== Rattus norvegicus Tab3 (TGF-beta activated kinase 1 (MAP3K7) binding protein 3) ==

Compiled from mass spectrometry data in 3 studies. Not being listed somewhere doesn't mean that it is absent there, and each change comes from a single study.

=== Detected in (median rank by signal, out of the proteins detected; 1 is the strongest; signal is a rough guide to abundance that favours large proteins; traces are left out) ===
hippocampus  #5000 of 8500 (2 studies, 4800 to 5200)

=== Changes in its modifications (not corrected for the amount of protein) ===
S509 phosphorylation (F1M1D2): differentiated rat L6 myotubes; DNP vs untreated: 2.7-fold lower (n=4)
S512 phosphorylation (F1M1D2): differentiated rat L6 myotubes; aripiprazole vs untreated: quantified only in aripiprazole (n=4)